**ER membrane protein complex subunit 2 (EMC2) in Homo sapiens (entries 1 to 271 of 815)**

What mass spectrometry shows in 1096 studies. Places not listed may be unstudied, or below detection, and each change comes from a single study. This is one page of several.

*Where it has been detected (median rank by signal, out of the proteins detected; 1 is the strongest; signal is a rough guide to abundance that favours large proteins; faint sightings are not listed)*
  Flp-In T-REx 293 cells [rank 780 of 8300 (1 study)]
  Purkinje cells [rank 650 of 3400 (1 study)]
  NUGC-4 cells [rank 600 of 2300 (1 study)]
  lung adenocarcinoma cells [rank 1100 of 7100 (2 studies, 680 to 1400)]
  SNU-387 cells [rank 1000 of 6300 (2 studies, 690 to 1400)]
  NCI-H660 cells [rank 1400 of 9500 (1 study)]
  bile duct [rank 1000 of 4600 (1 study)]
  bladder cancer cell lines [rank 1100 of 4900 (1 study)]
  duodenum [rank 550 of 1200 (1 study)]
  induced hepatocytes [rank 1200 of 5900 (1 study)]
  MKN45 cells [rank 830 of 2400 (1 study)]
  3D bone model [rank 970 of 3300 (1 study)]
  KMS-34 cells [rank 1200 of 4700 (1 study)]
  temporal artery [rank 1100 of 4200 (1 study)]
  T-REx-293 cells [rank 1500 of 7100 (2 studies, 960 to 2000)]
  NLF cells [rank 1100 of 3600 (1 study)]
  limbal epithelial stem cells [rank 1200 of 4100 (1 study)]
  MFM223 and MDA-MB-231 cells [rank 1500 of 6900 (1 study)]
  SW1463 cells [rank 1700 of 8600 (1 study)]
  CD4+ T cells [rank 1600 of 7700 (2 studies, 860 to 2400)]
  occipital artery [rank 1200 of 4200 (1 study)]
  exocrine pancreas [rank 1400 of 5800 (2 studies, 900 to 1900)]
  epidermis [rank 810 of 1900 (1 study)]
  A549 cells (Homo sapiens with Human adenovirus C serotype 5) [rank 1400 of 5600 (1 study)]
  OPM-2 cells [rank 1700 of 8100 (1 study)]
  bronchoalveolar lavage fluid [rank 1300 of 4600 (1 study)]
  HFE145 cells [rank 930 of 2400 (1 study)]
  cardiac fibroblasts [rank 1200 of 3900 (1 study)]
  NCI-H23 cells [rank 1400 of 5400 (2 studies)]
  ABC-1 cells [rank 1100 of 3300 (1 study)]
  SF188 cells [rank 1000 of 2800 (1 study)]
  gingival epithelial cells [rank 660 of 1100 (1 study)]
  LP-1 cells [rank 1800 of 8100 (1 study)]
  HSMM-C3 cells [rank 1300 of 4100 (1 study)]
  A431 cells [rank 1800 of 7900 (3 studies, 1200 to 2400)]
  microglia [rank 1700 of 7200 (1 study)]
  SK-MEL-2 cells [rank 1600 of 6600 (1 study)]
  CD4+ CAR-T cells [rank 1400 of 5100 (1 study)]
  A549 cells (Homo sapiens with Influenza A virus) [rank 1700 of 7100 (4 studies, 1000 to 2300)]
  HaCaT cells [rank 1900 of 8400 (3 studies, 930 to 2800)]
  amniotic fluid cells [rank 1100 of 2700 (1 study)]
  HMy2.C1R cells [rank 1800 of 7700 (1 study)]
  intrahepatic cholangiocarcinoma cell lines [rank 1100 of 2700 (1 study)]
  aortic smooth muscle cells [rank 1500 of 5300 (1 study)]
  kidney tubules [rank 1500 of 5000 (1 study)]
  Ewing sarcoma xenograft tumors (Homo sapiens with Mus musculus) [rank 1600 of 5600 (1 study)]
  IMR-90 cells [rank 1800 of 7500 (1 study)]
  HEK293A cells [rank 1400 of 4400 (1 study)]
  CD8+ CAR-T cells [rank 1700 of 6400 (1 study)]
  PSN1 cells [rank 2000 of 8900 (1 study)]
  pluripotent stem cells [rank 1600 of 5600 (1 study)]
  1411H cells [rank 960 of 2100 (1 study)]
  BT-20 cells [rank 1600 of 6000 (2 studies, 1600 to 1700)]
  LN-229 cells [rank 690 of 1100 (1 study)]
  T24 cells [rank 1400 of 4400 (4 studies, 490 to 1700)]
  KM12SM cells [rank 1700 of 6700 (1 study)]
  OECM-1 cells [rank 1700 of 6700 (1 study)]
  bone marrow stromal stem cells [rank 1300 of 3700 (1 study)]
  hepatic stellate cells [rank 1700 of 6400 (1 study)]
  2-cell embryo [rank 1700 of 6100 (1 study)]
  placenta barrier model [rank 1800 of 7000 (1 study)]
  BT12 cells [rank 1000 of 2400 (1 study)]
  LX-2 cells [rank 1800 of 7300 (2 studies, 1400 to 2300)]
  iPSC-derived cardioids [rank 1500 of 4600 (1 study)]
  dermal microvascular endothelial cells [rank 1800 of 6700 (2 studies, 1700 to 1900)]
  PC-3 cells [rank 1800 of 6400 (9 studies, middle half 1700 to 2000)]
  LPS141 cells [rank 1800 of 6600 (1 study)]
  fibroblasts [rank 1800 of 6800 (5 studies, 1300 to 3800)]
  Huh7 cells [rank 1900 of 7300 (10 studies, middle half 1300 to 2700)]
  N/TERT-1 keratinocytes [rank 1800 of 6900 (1 study)]
  cholangiocytes [rank 1900 of 7500 (1 study)]
  DAOY cells [rank 1700 of 5900 (2 studies, 1200 to 2200)]
  OE19 cells [rank 1300 of 3200 (1 study)]
  neural progenitor cells [rank 1900 of 7300 (3 studies, 1700 to 3100)]
  chorionic villi [rank 870 of 1500 (1 study)]
  AC16 cells [rank 1800 of 6500 (2 studies, 1600 to 2000)]
  keratinocytes [rank 1400 of 4100 (6 studies, 1200 to 2700)]
  MCF10A cells [rank 1800 of 6800 (6 studies, 1400 to 2300)]
  H1299 cells [rank 1900 of 7500 (2 studies, 1700 to 2100)]
  gastric cancer cell lines [rank 1900 of 7500 (1 study)]
  neurons [rank 1700 of 5800 (1 study)]
  prostate cancer organoids [rank 1900 of 7100 (1 study)]
  macrophages [rank 1400 of 3600 (2 studies, 910 to 1800)]
  prostate cancer cells [rank 2100 of 8400 (2 studies, 1400 to 2800)]
  Huh7 cells (Homo sapiens with SARS coronavirus) [rank 1800 of 6500 (1 study)]
  JHOC-5 cells [rank 1900 of 6900 (2 studies, 1600 to 2200)]
  HUVEC-CS cells [rank 1800 of 5900 (1 study)]
  U-87 MG cells [rank 1600 of 5200 (4 studies, 950 to 2200)]
  decidua [rank 1000 of 1900 (1 study)]
  heart [rank 1500 of 4200 (3 studies, 1100 to 1800)]
  NBL-S cells [rank 1400 of 3900 (1 study)]
  dermal fibroblasts [rank 1700 of 5300 (10 studies, middle half 1500 to 1900)]
  Hs 578T cells [rank 1700 of 5600 (2 studies, 1500 to 2000)]
  induced pluripotent stem cells [rank 2000 of 7300 (17 studies, middle half 1600 to 2600)]
  right atrial appendage [rank 1400 of 3900 (1 study)]
  olfactory neuroepithelial cells [rank 1300 of 2900 (1 study)]
  ChiPS4 cells [rank 1500 of 3900 (1 study)]
  ERα-CALUX cells [rank 1600 of 4700 (1 study)]
  liver metastasis [rank 2000 of 7000 (1 study)]
  double-positive cells [rank 1800 of 5800 (1 study)]
  SCC61 cells [rank 1400 of 3300 (1 study)]
  Merkel cell carcinoma xenograft tumor (Homo sapiens with Mus musculus) [rank 2400 of 11000 (1 study)]
  differentiated neurons [rank 1300 of 3200 (1 study)]
  A549 cells [rank 1900 of 6400 (25 studies, middle half 1600 to 2500)]
  PEO1 cells [rank 1900 of 6300 (1 study)]
  teratoma [rank 1400 of 3400 (1 study)]
  podocytes [rank 1300 of 2900 (1 study)]
  H441 cells [rank 2100 of 7600 (3 studies, 1100 to 3000)]
  HT-29 cells [rank 2000 of 7100 (6 studies, 1700 to 3900)]
  HMC3 cells [rank 2100 of 8100 (2 studies, 1100 to 3200)]
  iPSC-derived cardiomyocytes [rank 1900 of 6100 (6 studies, 1500 to 3700)]
  monocyte-derived macrophages [rank 1800 of 5700 (7 studies, 1400 to 2500)]
  SaOS-2 cells [rank 1800 of 5400 (2 studies, 1200 to 2300)]
  BEAS-2B cells [rank 1700 of 5100 (2 studies, 1100 to 2400)]
  SU.86.86 cells [rank 2100 of 7900 (1 study)]
  granulosa cells [rank 1700 of 5200 (2 studies, 1500 to 2000)]
  A549 cells (Homo sapiens with Influenza B virus) [rank 1800 of 5300 (1 study)]
  RH36 cells [rank 1600 of 4300 (1 study)]
  trophectoderm-like cells [rank 2300 of 8600 (1 study)]
  Flp-In 293 cells [rank 2100 of 7700 (1 study)]
  MOLM-13 cells [rank 1900 of 5800 (3 studies, 1500 to 3400)]
  urothelial tumor cells [rank 1500 of 3700 (1 study)]
  SK-N-BE(2)-C cells [rank 1700 of 4700 (1 study)]
  jejunal enteroids [rank 2000 of 6700 (1 study)]
  U251 cells [rank 1800 of 5400 (3 studies, 1500 to 2300)]
  JSQ-3 cells [rank 1400 of 3300 (1 study)]
  HK-2 cells [rank 1700 of 4600 (2 studies, 1600 to 1700)]
  stratum corneum [rank 1500 of 3500 (1 study)]
  RMG-1 cells [rank 1300 of 2500 (1 study)]
  H1792 cells [rank 1300 of 2900 (1 study)]
  iPSC-derived microglia [rank 2000 of 6500 (3 studies, 1600 to 2100)]
  RPMI-8226 cells [rank 2000 of 6200 (2 studies, 1900 to 2100)]
  SK-MEL-28 cells [rank 2100 of 7000 (2 studies, 1500 to 2700)]
  pancreatic islets [rank 1900 of 5800 (2 studies, 1400 to 2500)]
  Tig120 fibroblasts [rank 1500 of 3500 (1 study)]
  NCI-H2030 cells [rank 1900 of 5600 (2 studies, 1600 to 2200)]
  MCF-7 cells [rank 1700 of 4600 (30 studies, middle half 1300 to 2100)]
  A375R cells [rank 1900 of 5600 (1 study)]
  glioblastoma stem cells [rank 1400 of 2900 (2 studies, 980 to 1800)]
  urothelial tumoroids [rank 1600 of 3800 (1 study)]
  colorectal cancer organoids [rank 2000 of 6300 (2 studies, 1700 to 2300)]
  neuroepithelial stem cells [rank 1400 of 3200 (1 study)]
  H292 cells [rank 1000 of 1700 (1 study)]
  DKFZ-BT66 cells [rank 1900 of 5700 (1 study)]
  telencephalic organoids [rank 2000 of 5900 (1 study)]
  neural stem cells [rank 2400 of 8400 (2 studies, 2300 to 2400)]
  CuFi-5 cells [rank 1600 of 3700 (1 study)]
  pancreas [rank 2000 of 6200 (3 studies, 760 to 2700)]
  QBI-293 cells [rank 2200 of 7000 (1 study)]
  Calu-3 cells [rank 2200 of 7400 (2 studies, 1700 to 2700)]
  Huh7 cells (Homo sapiens with MERS coronavirus) [rank 2100 of 6900 (1 study)]
  acute myeloid leukemia cells [rank 1700 of 4300 (1 study)]
  induced neurons [rank 2000 of 5900 (5 studies, 1200 to 2700)]
  Huh1 cells [rank 2000 of 5900 (2 studies, 1700 to 2300)]
  H4 neuroglioma cells [rank 1500 of 3500 (1 study)]
  HepAD38 cells [rank 1700 of 4400 (1 study)]
  jejunal enterocytes [rank 2100 of 6200 (1 study)]
  pheochromocytoma cells [rank 1600 of 3600 (1 study)]
  rectal cancer [rank 1700 of 4000 (1 study)]
  trophoblast stem cells [rank 1900 of 5200 (2 studies, 1800 to 2000)]
  BT-549 cells [rank 2000 of 5900 (4 studies, 1400 to 2300)]
  luminal progenitor cells [rank 2000 of 5800 (1 study)]
  UM-UC-3 cells [rank 1700 of 4100 (2 studies, 1500 to 1900)]
  CaOV3 cells [rank 1900 of 5000 (1 study)]
  HSC-6 cells [rank 1500 of 3200 (1 study)]
  glioma stem cells [rank 2200 of 7000 (3 studies, 1500 to 3900)]
  HCT-15 cells [rank 1900 of 5400 (1 study)]
  iPSC-derived cardiac cells [rank 2200 of 6800 (1 study)]
  thoracic aorta [rank 2200 of 6800 (1 study)]
  NB1 cells [rank 2400 of 8300 (2 studies, 1700 to 3200)]
  circulating osteoprogenitor cells [rank 1400 of 2900 (1 study)]
  MEG-01 cells [rank 2300 of 7300 (2 studies, 2200 to 2400)]
  hTERT RPE-1 cells [rank 2300 of 7100 (3 studies, 2200 to 3700)]
  LGG275 astrocytoma cells [rank 1900 of 5300 (1 study)]
  skin tumor [rank 2200 of 6500 (1 study)]
  RD cells [rank 2400 of 7700 (2 studies, 2100 to 2700)]
  HEK293 cells [rank 2100 of 6000 (45 studies, middle half 1600 to 2500)]
  LS180 cells [rank 2800 of 11000 (1 study)]
  T cells [rank 1700 of 4200 (6 studies, 750 to 2200)]
  myospheres [rank 1300 of 2500 (1 study)]
  myotubes [rank 1600 of 3700 (2 studies, 1200 to 2100)]
  ES-2 cells [rank 1900 of 4800 (1 study)]
  colorectal tumor [rank 2100 of 6100 (3 studies, 1700 to 4000)]
  glioblastoma cells [rank 2200 of 6400 (5 studies, 1400 to 4000)]
  cultured cancer cells [rank 2500 of 8300 (1 study)]
  liver sinusoidal endothelial cells [rank 2200 of 6800 (1 study)]
  HepG2 cells [rank 2200 of 6400 (18 studies, middle half 2000 to 2500)]
  HAP1 cells [rank 2300 of 7000 (12 studies, middle half 1900 to 2400)]
  brainstem organoids [rank 1500 of 3000 (1 study)]
  LS174T cells [rank 1900 of 4700 (2 studies, 1800 to 2000)]
  KM12C cells [rank 2200 of 6800 (1 study)]
  skeletal muscle [rank 1800 of 4400 (4 studies, 1600 to 3300)]
  tumor pericytes [rank 2000 of 5600 (1 study)]
  EGI-1 cells [rank 2100 of 5800 (1 study)]
  SH-SY5Y cells [rank 2400 of 7500 (13 studies, middle half 2200 to 2900)]
  iPSC-derived cardiomyocyte differentiation culture [rank 1800 of 4400 (1 study)]
  articular chondrocytes [rank 2300 of 7200 (1 study)]
  skin organoid epidermis [rank 2300 of 7100 (1 study)]
  brain microvascular endothelial cells [rank 1900 of 4900 (5 studies, 1800 to 2000)]
  dentate gyrus [rank 1900 of 4900 (1 study)]
  leukemic stem/progenitor cells [rank 2400 of 7800 (1 study)]
  H460 cells [rank 1900 of 4800 (2 studies, 1800 to 2000)]
  NCI-H1975 cells [rank 2500 of 7900 (1 study)]
  patient-derived tumoroids [rank 2200 of 6600 (1 study)]
  dermal lymphatic endothelial cells [rank 1900 of 4600 (1 study)]
  U2OS cells [rank 2000 of 5200 (18 studies, middle half 1800 to 2600)]
  Capan-2 cells [rank 1900 of 4900 (1 study)]
  pancreatic β-like cell spheroids [rank 1300 of 2400 (1 study)]
  iris [rank 1500 of 2800 (1 study)]
  HFF-1 cells (Homo sapiens with Human betaherpesvirus 5) [rank 2000 of 5100 (1 study)]
  HBLAK cells [rank 1400 of 2400 (1 study)]
  OVCAR-3 cells [rank 2600 of 8700 (2 studies, 2300 to 2800)]
  RERF-LC-KJ cells [rank 1600 of 3300 (1 study)]
  iPSC-derived astrocytes [rank 2300 of 6800 (4 studies, 2000 to 3300)]
  umbilical vein endothelial cells [rank 2100 of 5600 (4 studies, 1800 to 3100)]
  OV231 cells [rank 2400 of 7200 (1 study)]
  OMM2.3 cells [rank 1600 of 3300 (1 study)]
  MD55A3 cells [rank 2400 of 7700 (1 study)]
  DLD-1 cells [rank 2100 of 5600 (6 studies, 1800 to 2400)]
  olfactory mucosa [rank 1600 of 3300 (1 study)]
  liver spheroids [rank 2200 of 5900 (1 study)]
  WM-266-4 cells [rank 1400 of 2500 (1 study)]
  LUHMES cells [rank 1900 of 4700 (2 studies, 1600 to 2300)]
  SCaBER cells [rank 2100 of 5400 (1 study)]
  NT2-D1 cells [rank 2000 of 4800 (1 study)]
  cancer-associated fibroblasts [rank 2300 of 6700 (2 studies, 2100 to 2500)]
  BE(2)-C cells [rank 2100 of 5400 (2 studies)]
  iPS cells [rank 1800 of 3800 (4 studies, 1600 to 1800)]
  pancreatic duct-like organoids [rank 2000 of 5200 (2 studies, 1900 to 2100)]
  CHLA-266 cells [rank 1500 of 2700 (1 study)]
  iPSC-derived cortical neurons [rank 2100 of 5500 (2 studies, 1500 to 2700)]
  valve interstitial cells [rank 2500 of 7600 (1 study)]
  SK-MEL-239 cells [rank 1900 of 4700 (1 study)]
  HFF-1 cells [rank 2100 of 5400 (3 studies, 1400 to 2200)]
  KYSE-270 cells [rank 2600 of 8300 (1 study)]
  coronary artery endothelial cells [rank 2000 of 4700 (3 studies, 1700 to 2500)]
  SCC13 cells [rank 1900 of 4400 (1 study)]
  SW480 cells [rank 2400 of 6900 (7 studies, 1200 to 3300)]
  Panc-1 cells [rank 2400 of 7200 (4 studies, 2300 to 2800)]
  primary hepatocytes [rank 2100 of 5400 (2 studies)]
  THP-1 macrophages [rank 2100 of 5200 (6 studies, 1500 to 2700)]
  adrenal gland [rank 2400 of 6900 (2 studies, 2000 to 2800)]
  iPSC-derived neurons [rank 2400 of 6800 (6 studies, 1700 to 3000)]
  exocrine pancreas parenchyma [rank 1400 of 2500 (1 study)]
  Calu-3 cells (Homo sapiens with Severe acute respiratory syndrome coronavirus 2) [rank 2500 of 7400 (4 studies, 1800 to 3100)]
  astrocytes [rank 1800 of 4000 (3 studies, 1500 to 2500)]
  perirhinal cortex [rank 2000 of 4900 (1 study)]
  RKO cells [rank 2200 of 5600 (8 studies, middle half 1900 to 2300)]
  MDA-MB-435 cells [rank 1300 of 2000 (1 study)]
  AML cells [rank 2200 of 6000 (3 studies, 1600 to 2900)]
  A549-ACE2 cells (Homo sapiens with Severe acute respiratory syndrome coronavirus 2) [rank 2200 of 5700 (3 studies, 1900 to 2900)]
  T47D cells [rank 1900 of 4300 (6 studies, 1700 to 2800)]
  left ventricle myocardium [rank 1500 of 2800 (1 study)]
  differentiated neural progenitor cells [rank 2200 of 5900 (1 study)]
  WM239A cells [rank 2500 of 7200 (1 study)]
  olfactory bulb [rank 1700 of 3300 (1 study)]
  bone marrow mesenchymal stromal cells [rank 2000 of 4800 (2 studies, 1700 to 2400)]
  Caki-1 cells [rank 1700 of 3400 (1 study)]
  HEK293T cells [rank 2200 of 5500 (40 studies, middle half 1600 to 2400)]
  iPSC-derived midbrain dopaminergic neurons [rank 2400 of 6800 (2 studies, 2100 to 2700)]
  stem cell-derived cerebral organoids [rank 2200 of 5600 (1 study)]
  peripheral blood AML blasts [rank 2200 of 5500 (1 study)]
  A549-hACE2 cells (Homo sapiens with Severe acute respiratory syndrome coronavirus 2) [rank 2400 of 6700 (1 study)]
  LNCaP cells [rank 2300 of 6000 (7 studies, 1500 to 2900)]
  Huh7 xenograft tumor (Homo sapiens with Mus musculus) [rank 2000 of 4400 (1 study)]
  HUVEC [rank 2300 of 6300 (6 studies, 980 to 3300)]
  BJ-5ta cells [rank 2400 of 6400 (1 study)]
  epithelium overlying fibroblastic foci [rank 1500 of 2500 (1 study)]
  NCI-H292 cells [rank 2300 of 6000 (1 study)]
  A549-hACE2 cells [rank 2400 of 6700 (1 study)]
  SCC-25 cells [rank 1700 of 3300 (1 study)]